Title: 5564469, Medium-chain specific acyl-CoA dehydrogenase, mitochondrial in Aedes aegypti

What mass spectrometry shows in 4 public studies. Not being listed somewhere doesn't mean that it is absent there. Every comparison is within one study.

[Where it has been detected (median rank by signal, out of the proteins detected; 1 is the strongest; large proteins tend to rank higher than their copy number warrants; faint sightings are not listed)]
testis (Aedes aegypti with Wolbachia pipientis) — no. 120 of 2400 (1 study)
midgut — no. 220 of 2900 (1 study)
embryo (Aedes aegypti with Wolbachia pipientis) — no. 160 of 1000 (1 study)
adult female — no. 130 of 450 (1 study)
Aag-2 cells (Aedes aegypti with Chikungunya virus) — no. 270 of 1300 (1 study)
Aag-2 cells — no. 300 of 1400 (1 study)
larva — no. 240 of 860 (1 study)